## Homo sapiens Immunoglobulin heavy variable 1-46 (IGHV1-46) [P01743]

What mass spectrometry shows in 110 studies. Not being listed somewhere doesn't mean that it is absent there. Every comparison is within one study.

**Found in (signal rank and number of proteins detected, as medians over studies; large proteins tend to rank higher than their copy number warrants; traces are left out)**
- synovial fluid — #23 of 180 (1 study)
- tear fluid — #250 of 2400 (3 studies, 220 to 300)
- nucleus pulposus — #180 of 830 (1 study)
- surgical drain fluid — #290 of 1700 (1 study)
- outer annulus fibrosus — #320 of 1500 (1 study)
- blood serum — #170 of 390 (16 studies, middle half 140 to 200)
- blood plasma (Homo sapiens with Severe acute respiratory syndrome coronavirus 2) — #150 of 290 (1 study)
- blood plasma — #180 of 370 (42 studies, middle half 150 to 220)
- aqueous humor — #320 of 1100 (3 studies, 280 to 760)
- urine — #470 of 2000 (3 studies, 460 to 580)
- bronchoalveolar lavage fluid — #420 of 1400 (2 studies, 360 to 480)
- amniotic fluid — #520 of 1700 (2 studies, 380 to 660)
- myocardium — #1000 of 6000 (1 study)
- mural thrombus — #630 of 1700 (1 study)
- cerebrospinal fluid — #520 of 1000 (8 studies, middle half 360 to 610)
- colorectal tumor — #1700 of 10000 (1 study)
- urinary bladder — #1200 of 4600 (1 study)
- saliva — #610 of 980 (2 studies, 500 to 720)
- mammary gland — #610 of 950 (1 study)
- ascending colon — #960 of 2300 (1 study)
- feces (microbial community with Homo sapiens) — #860 of 1600 (1 study)
- jejunal mucosa — #1900 of 6400 (1 study)
- skull — #1500 of 3300 (1 study)
- aortic valve — #1600 of 3800 (1 study)
- thyroid — #1200 of 1900 (1 study)
- pancreatic tumor stroma — #1200 of 1900 (1 study)
- pancreatic tumor — #1500 of 2500 (2 studies, 1400 to 1500)
- sonicate fluid — #1600 of 2700 (1 study)
- colon submucosa/wall — #1900 of 3000 (1 study)
- left ventricle — #2900 of 6700 (2 studies, 2000 to 3800)
- liver — #2700 of 4900 (3 studies, 2100 to 3000)
- lung — #5000 of 8800 (3 studies, 370 to 5600)
- metastatic pancreatic ductal adenocarcinoma tumor — #4600 of 7000 (1 study)

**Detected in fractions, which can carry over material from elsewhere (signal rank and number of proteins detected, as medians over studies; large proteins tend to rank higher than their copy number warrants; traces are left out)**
- blood plasma, perchloric acid-soluble fraction — #170 of 660 (1 study)
- cerebrospinal fluid, extracellular vesicles — #350 of 1300 (1 study)

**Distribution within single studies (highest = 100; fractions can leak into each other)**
- fractions of blood plasma: whole 100, extracellular vesicles 15

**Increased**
- ulcerative colitis affected area vs control, in ascending colon biopsies from pediatric patients: 2.5-fold (n=30)
- aneurysm tissue without thrombus vs control aorta, in infrarenal abdominal aorta tissue from human adults: 1.8-fold (n=5)
- reconditioning with whole blood vs decellularized, in tissue-engineered human veins: 10-fold (n=15)

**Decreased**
- adrenocortical tumour vs normal adrenal tissue, in adrenal gland tissue from children: 1.6-fold (n=32)
- future preeclampsia vs uncomplicated pregnancy, in serum from women in the first trimester of pregnancy: 1.9-fold (n=30)
- primary colorectal carcinoma vs normal adjacent mucosa, in colon tissue of patients with metastatic colorectal cancer: 4.3-fold (n=4)
- lung adenocarcinoma vs matched adjacent normal lung, in surgically resected lung tissue from lung adenocarcinoma patients: 3.1-fold (n=22)

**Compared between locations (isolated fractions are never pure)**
- stroma vs tumor epithelium, in Homo sapiens: 3.6-fold higher (n=15)